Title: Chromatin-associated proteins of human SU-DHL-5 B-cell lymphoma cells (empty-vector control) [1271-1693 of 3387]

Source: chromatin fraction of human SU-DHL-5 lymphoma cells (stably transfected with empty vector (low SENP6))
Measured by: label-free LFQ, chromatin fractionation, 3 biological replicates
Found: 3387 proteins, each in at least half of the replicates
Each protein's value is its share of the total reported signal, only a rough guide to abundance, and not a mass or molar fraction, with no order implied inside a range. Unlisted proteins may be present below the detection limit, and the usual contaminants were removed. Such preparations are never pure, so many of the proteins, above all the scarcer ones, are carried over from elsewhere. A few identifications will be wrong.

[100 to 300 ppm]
AIFM1; usual location: mitochondrion and cytoplasm
AIMP1; usual location: nucleus and cytoplasm
AIMP2; usual location: cytoplasm and cytosol
ANO6; usual location: cell membrane
ARL3; usual location: Golgi and cytoplasm
ASF1B; usual location: nucleus and cytoplasm
ASH2L; usual location: nucleus
ATAD2; usual location: nucleus
ATP5IF1; usual location: mitochondrion
BLVRB; usual location: cytoplasm
BRI3BP; usual location: mitochondrion
BROX; usual location: nucleus
BTF3; usual location: cytoplasm and nucleus
BUD13; usual location: nucleus
BUD23; usual location: nucleus and nucleoplasm
C1D; usual location: nucleus and cytoplasm
C2orf49; usual location: nucleus
CCNK; usual location: nucleus
CCNL1; usual location: nucleus and nucleoplasm
CCNT1; usual location: nucleus
CDC73; usual location: nucleus
CDK5RAP2; usual location: cytoplasm and cytoskeleton
CDK9; usual location: nucleus and cytoplasm
CKAP5; usual location: cytoplasm and cytoskeleton
CLASP2; usual location: cytoplasm and cytoskeleton
CLK3; usual location: nucleus and cytoplasm
COPS6; usual location: nucleus and cytoplasm
CPNE1; usual location: nucleus and cytoplasm
CUX1; usual location: nucleus
DDX52; usual location: nucleus and nucleolus
DECR1; usual location: mitochondrion
DNAJB11; usual location: endoplasmic reticulum
DNAJC7; usual location: cytoplasm and nucleus
DPM1; usual location: endoplasmic reticulum
DUS3L
DYNLL2; usual location: cytoplasm and cytoskeleton
ELOB; usual location: nucleus
ERO1A; usual location: endoplasmic reticulum and Golgi
EXOSC1; usual location: nucleus and nucleolus
FAM107B
FARSA; usual location: cytoplasm
FARSB; usual location: cytoplasm
FDFT1; usual location: endoplasmic reticulum
FKBP3; usual location: nucleus
FOXP1; usual location: nucleus
GATD3; usual location: mitochondrion
GPS1; usual location: cytoplasm and nucleus
GTF3C4; usual location: nucleus
HEATR3
HMG20A; usual location: nucleus
HMGN4; usual location: nucleus
HPF1; usual location: chromosome and nucleus
HSD17B10; usual location: mitochondrion
INTS11; usual location: nucleus and cytoplasm
INTS14; usual location: nucleus
ITGB2; usual location: cell membrane and membrane raft
JCHAIN; usual location: secreted
KDM3B; usual location: nucleus
KIAA1143
KLF12; usual location: nucleus
KPNA2; usual location: cytoplasm and nucleus
LRWD1; usual location: nucleus and chromosome
LSM8; usual location: nucleus
LSP1; usual location: cell membrane
MAGT1; usual location: cell membrane and endoplasmic reticulum
MAP4; usual location: cytoplasm and cytoskeleton
MAPK1; usual location: cytoplasm and cytoskeleton
MARS1; usual location: cytoplasm and cytosol
MCMBP; usual location: nucleus
ME2; usual location: mitochondrion
MED15; usual location: cytoplasm and nucleus
MED17; usual location: nucleus
MEF2D; usual location: nucleus
METAP1; usual location: cytoplasm
METTL1; usual location: nucleus
MLF2; usual location: cytoplasm and nucleus
MMTAG2
MSH3
NBN; usual location: nucleus and chromosome
NCKAP1L; usual location: cell membrane and cytoplasm
NDUFS1; usual location: mitochondrion
NEK7; usual location: nucleus and cytoplasm
NELFB; usual location: nucleus
NELFCD; usual location: nucleus
NHP2; usual location: nucleus and nucleolus
NME1; usual location: cytoplasm and nucleus
NOSIP; usual location: cytoplasm and nucleus
NSD1; usual location: nucleus and chromosome
NSF; usual location: cytoplasm
NSFL1C; usual location: nucleus and Golgi
PAF1; usual location: nucleus
PAK2; usual location: cytoplasm and nucleus
PAX5; usual location: nucleus
PAXBP1; usual location: nucleus
PCF11; usual location: nucleus
PDE12; usual location: mitochondrion
PDHB; usual location: mitochondrion
PEX5; usual location: cytoplasm and cytosol
PFDN6
PFKM; usual location: cytoplasm
PNISR; usual location: nucleus
PNO1; usual location: nucleus and nucleolus
POLR1A; usual location: nucleus and nucleolus
POLR1C; usual location: nucleus and nucleolus
POLR2H; usual location: nucleus and nucleolus
POM121C; usual location: nucleus and nuclear pore complex
PPP1R10; usual location: nucleus and chromosome
PPP1R7; usual location: nucleus
PRIM2
PRMT5; usual location: cytoplasm and nucleus
PSMA1; usual location: cytoplasm and nucleus
PUS7; usual location: nucleus
QRICH1; usual location: nucleus and cytoplasm
RAB8A; usual location: cell membrane and Golgi
RARS1; usual location: cytoplasm and cytosol
RB1; usual location: nucleus and cytoplasm
RBM12B
RBM27; usual location: cytoplasm and nucleus
RCL1; usual location: nucleus and nucleolus
REXO4; usual location: nucleus and nucleolus
RNF20; usual location: nucleus
RO60; usual location: cytoplasm
RPL30; usual location: cytoplasm
RPL35A; usual location: cytoplasm
RPS19BP1; usual location: nucleus and nucleolus
RRP15
RTF2; usual location: chromosome
RUNX3; usual location: nucleus and cytoplasm
SAP30; usual location: nucleus
SARS1; usual location: cytoplasm and nucleus
SCP2; usual location: peroxisome and cytoplasm
SDAD1; usual location: nucleus and nucleolus
SEC23B; usual location: cytoplasmic vesicle and copii-coated vesicle membrane
SEPTIN2; usual location: cytoplasm and cytoskeleton
SIN3A; usual location: nucleus and nucleolus
SMAP2; usual location: cytoplasm
SMS
SSR4; usual location: endoplasmic reticulum
STAMBP; usual location: nucleus and membrane
STK17B; usual location: nucleus and cell membrane
STT3B; usual location: endoplasmic reticulum
SUMO3; usual location: cytoplasm and nucleus
SUPT6H; usual location: nucleus
SUZ12; usual location: nucleus
SZRD1
TBCB; usual location: cytoplasm and cytoskeleton
THOP1; usual location: cytoplasm
TMSB4X; usual location: cytoplasm and cytoskeleton
TOMM40; usual location: mitochondrion
TRMT6; usual location: nucleus
TWF2; usual location: cytoplasm and cytoskeleton
TXNRD1; usual location: cytoplasm and nucleus
UFC1
UPP1
UTP20; usual location: nucleus and nucleolus
UTP25; usual location: nucleus and nucleolus
VASP; usual location: cytoplasm and cytoskeleton
VGLL4; usual location: nucleus
VPS13C; usual location: mitochondrion and lipid droplet
VPS4A; usual location: late endosome membrane and midbody
WAPL; usual location: nucleus and chromosome
WBP2; usual location: cytoplasm and nucleus
WTAP; usual location: nucleus and nucleoplasm
ZNF638; usual location: nucleus

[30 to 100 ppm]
AAAS; usual location: nucleus and nuclear pore complex
AASDHPPT; usual location: cytoplasm and cytosol
ABT1; usual location: nucleus and nucleolus
ACOT7; usual location: cytoplasm and cytosol
ADPRS; usual location: nucleus and cytoplasm
AFG3L2; usual location: mitochondrion
AK4; usual location: mitochondrion
AKAP8; usual location: nucleus and nucleolus
AKAP8L; usual location: nucleus and pml body
ANXA5
ARID2; usual location: nucleus
ARL6IP4; usual location: nucleus and nucleolus
ATP5PD; usual location: mitochondrion
ATP6V1A; usual location: cytoplasm and cytosol
BAG2
BAG5
BAG6; usual location: cytoplasm and cytosol
BAZ1A; usual location: nucleus
BOD1L1; usual location: chromosome
BTAF1; usual location: nucleus
C11orf98
CAAP1
CAP1; usual location: cell membrane
CAPN1; usual location: cytoplasm and cell membrane
CAPZA2
CARM1; usual location: nucleus and cytoplasm
CCDC25; usual location: cell membrane and endomembrane system
CCDC47; usual location: endoplasmic reticulum and rough endoplasmic reticulum membrane
CDC40; usual location: nucleus
CDK13; usual location: nucleus
CDK2AP1/CDK2AP2; usual location: nucleus and chromosome
CDK6; usual location: cytoplasm and nucleus
CENPC; usual location: nucleus and chromosome
CFAP20; usual location: nucleus and cytoplasm
CHAF1A; usual location: nucleus
CHAF1B; usual location: nucleus and cytoplasm
CHLSN; usual location: secreted
COASY; usual location: cytoplasm and mitochondrion
COPS2; usual location: cytoplasm and nucleus
COPS3; usual location: cytoplasm and nucleus
COPS4; usual location: cytoplasm and nucleus
COX5B; usual location: mitochondrion
CRLF3; usual location: cytoplasm
CRNKL1; usual location: nucleus
CTR9; usual location: nucleus
CUL1
CUL4B; usual location: cytoplasm and nucleus
CWC22; usual location: nucleus
CZIB
DAXX; usual location: cytoplasm and nucleus
DCUN1D1; usual location: nucleus and cytoplasm
DCUN1D5; usual location: nucleus and cytoplasm
DDX19B; usual location: cytoplasm and nucleus
DDX51; usual location: nucleus and nucleolus
DDX56; usual location: nucleus and nucleolus
DDX6; usual location: cytoplasm and p-body
DHX36; usual location: nucleus and cytoplasm
DHX38; usual location: nucleus
DIAPH1; usual location: cell membrane and cell projection
DNAJA3; usual location: mitochondrion and cytoplasm
DNAJC11; usual location: mitochondrion
DNM2; usual location: cytoplasm and cytoskeleton
DPP3; usual location: cytoplasm and cytosol
DRAP1; usual location: nucleus
DSTN
ECH1; usual location: mitochondrion and peroxisome
EGLN1; usual location: cytoplasm and nucleus
EIF3K; usual location: nucleus and cytoplasm
EIF3L; usual location: cytoplasm
EIF5; usual location: cytoplasm
EMD; usual location: nucleus
ENSA; usual location: cytoplasm
ERLIN2; usual location: endoplasmic reticulum
ERP44; usual location: endoplasmic reticulum
ESYT1; usual location: endoplasmic reticulum and cell membrane
EXOSC7; usual location: nucleus and nucleolus
FAF2; usual location: cytoplasm and lipid droplet
FANCI; usual location: nucleus and cytoplasm
FH; usual location: mitochondrion and cytoplasm
FNBP1; usual location: cytoplasm and cytoskeleton
FOXK1; usual location: nucleus and cytoplasm
G6PD; usual location: cytoplasm and cytosol
GABPA; usual location: nucleus
GLOD4; usual location: mitochondrion
GMFB
GNB2/GNB4; usual location: cytoplasm and perinuclear region
GNL2; usual location: nucleus and nucleolus
GPATCH4
GSPT1/GSPT2
GTF2E2; usual location: nucleus
GTF3C2; usual location: nucleus
HACD3; usual location: endoplasmic reticulum
HDAC7; usual location: nucleus and cytoplasm
HELLS; usual location: nucleus
HLA-DRA; usual location: cell membrane and endoplasmic reticulum
HSPBP1
HTATSF1; usual location: nucleus and chromosome
INPP5D; usual location: cytoplasm and cell membrane
INTS3; usual location: nucleus and cytoplasm
INTS8; usual location: nucleus and chromosome
IPO8; usual location: cytoplasm and nucleus
IRF2; usual location: nucleus
IST1; usual location: cytoplasmic vesicle and cytoplasm
ITGB1; usual location: cell membrane and cell projection
KDM4B; usual location: nucleus
KHDC4; usual location: nucleus and cytoplasm
KIF2A; usual location: cytoplasm and cytoskeleton
KIN; usual location: nucleus and cytoplasm
LARS1; usual location: cytoplasm
LEMD3; usual location: nucleus
LENG8
LGALS1; usual location: secreted and extracellular space
LRRC40
LSM6; usual location: cytoplasm and nucleus
LSS; usual location: endoplasmic reticulum
LUC7L
MAD1L1; usual location: nucleus and chromosome
MAD2L1; usual location: nucleus and chromosome
MED1; usual location: nucleus
MEPCE; usual location: nucleus
METAP2; usual location: cytoplasm
MIDEAS; usual location: nucleus
MNAT1; usual location: nucleus
MPHOSPH8; usual location: nucleus and chromosome
MTDH; usual location: endoplasmic reticulum and nucleus
MYCBP; usual location: cytoplasm and nucleus
MYG1; usual location: nucleus and nucleoplasm
MYO1G; usual location: cell membrane and cell projection
NAA15; usual location: cytoplasm and nucleus
NAPA; usual location: cell membrane
NCAPD2; usual location: nucleus and cytoplasm
NCBP3; usual location: nucleus and cytoplasm
NCLN; usual location: endoplasmic reticulum
NELFE; usual location: nucleus and chromosome
NIPBL; usual location: nucleus and chromosome
NNT; usual location: mitochondrion
NOM1; usual location: nucleus and nucleolus
NOP10; usual location: nucleus and nucleolus
NOP9
NPEPPS; usual location: cytoplasm and cytosol
NSDHL; usual location: endoplasmic reticulum and lipid droplet
NUDCD1; usual location: cytoplasm and nucleus
NUDCD2; usual location: chromosome and centromere
NUP43; usual location: chromosome and centromere
OGDH; usual location: mitochondrion and nucleus
ORC2; usual location: nucleus
ORC3; usual location: nucleus and chromosome
OSBPL8; usual location: endoplasmic reticulum and nucleus
OSGEP; usual location: cytoplasm and nucleus
OXSR1; usual location: cytoplasm
P4HA1; usual location: endoplasmic reticulum
PARP2; usual location: nucleus and chromosome
PATZ1; usual location: nucleus
PCID2; usual location: cytoplasm and nucleus
PCM1; usual location: cytoplasm and cytoskeleton
PDCD4; usual location: nucleus and cytoplasm
PEF1; usual location: cytoplasm and endoplasmic reticulum
PFDN2; usual location: nucleus and cytoplasm
PFKFB3
PGRMC2; usual location: membrane and nucleus
PLEKHF2; usual location: early endosome membrane and endoplasmic reticulum
PMPCA; usual location: mitochondrion
PNP; usual location: cytoplasm
POP1; usual location: nucleus and nucleolus
PPIL4; usual location: nucleus
PPP4R3A; usual location: cytoplasm and cytoskeleton
PPP5C; usual location: nucleus and cytoplasm
PPWD1; usual location: nucleus
PRCC; usual location: nucleus
PSMA5; usual location: cytoplasm and nucleus
PSMA6; usual location: cytoplasm and nucleus
PSMB3; usual location: cytoplasm and nucleus
PTCD3; usual location: mitochondrion
PWP1; usual location: nucleus and nucleolus
QARS1; usual location: cytoplasm and cytosol
QKI; usual location: nucleus and cytoplasm
RAB18; usual location: endoplasmic reticulum and Golgi
RAB21; usual location: endoplasmic reticulum and Golgi
RAB3GAP1; usual location: cytoplasm and endoplasmic reticulum
RBBP6; usual location: nucleus and nucleolus
RBM34; usual location: nucleus and nucleolus
RBM38/RBM24; usual location: cytoplasm and cytosol
RBM7; usual location: nucleus and nucleoplasm
RFTN1; usual location: cell membrane and cytoplasm
RFX5; usual location: nucleus
RIOX2; usual location: nucleus and nucleolus
RPF1; usual location: nucleus and nucleolus
RPL22L1
RPL32; usual location: cytoplasm
RPL38; usual location: cytoplasm
RPRD1A; usual location: nucleus
RPRD2
RPUSD2
RRM2; usual location: cytoplasm and nucleus
RSF1; usual location: nucleus
RUFY1; usual location: early endosome membrane
SAMD1; usual location: nucleus and chromosome
SAP30BP; usual location: nucleus
SBDS; usual location: cytoplasm and nucleus
SDE2; usual location: nucleus and cytoplasm
SEC11A; usual location: endoplasmic reticulum
SENP3; usual location: nucleus and nucleolus
SF3B5; usual location: nucleus
SFSWAP; usual location: nucleus
SFXN1; usual location: mitochondrion
SGTA; usual location: cytoplasm and nucleus
SIPA1L3; usual location: apical cell membrane
SLC4A1AP; usual location: nucleus and cytoplasm
SMARCB1; usual location: nucleus
SMPD4; usual location: endoplasmic reticulum and Golgi
SNRNP27; usual location: nucleus
SNX5; usual location: endosome and early endosome
SPOUT1; usual location: cytoplasm and cytoskeleton
SRPRB; usual location: endoplasmic reticulum
SSU72; usual location: nucleus and cytoplasm
STAT6; usual location: cytoplasm and nucleus
STEEP1; usual location: cytoplasm and endoplasmic reticulum
STRAP; usual location: cytoplasm and nucleus
STT3A; usual location: endoplasmic reticulum
SUGP2; usual location: nucleus
SUN2; usual location: nucleus and endosome membrane
TBCC; usual location: cytoplasm
TKFC
TLE3; usual location: nucleus
TMED2; usual location: cytoplasmic vesicle membrane and cytoplasmic vesicle
TNFAIP8; usual location: cytoplasm
TOMM70; usual location: mitochondrion
TP53BP1; usual location: nucleus and chromosome
TP53RK; usual location: cytoplasm and nucleus
TRIM22; usual location: cytoplasm and nucleus
TRIM33; usual location: nucleus
TRNT1; usual location: mitochondrion and cytoplasm
TXNDC12; usual location: endoplasmic reticulum
TXNDC5; usual location: endoplasmic reticulum
TXNL1; usual location: cytoplasm and nucleus
UBE2V1; usual location: nucleus
UFM1; usual location: nucleus and cytoplasm
UGP2; usual location: cytoplasm
UQCRC2; usual location: mitochondrion
USO1; usual location: cytoplasm and cytosol
USP11; usual location: nucleus and cytoplasm
USP36; usual location: nucleus and nucleolus
USP48; usual location: cytoplasm and nucleus
UTP11; usual location: nucleus and nucleolus
VAPB; usual location: endoplasmic reticulum
VARS1
VPS29; usual location: cytoplasm and membrane
VPS35; usual location: cytoplasm and membrane
WDR4; usual location: nucleus and chromosome
WDR54; usual location: vesicle and cytoplasm
WDR74; usual location: nucleus and nucleolus
WEE1; usual location: nucleus
XAB2; usual location: nucleus
XRCC4; usual location: nucleus and chromosome
ZC3HC1; usual location: nucleus
ZFP91; usual location: nucleus
ZMYM2; usual location: nucleus
ZMYM4
ZNF24; usual location: nucleus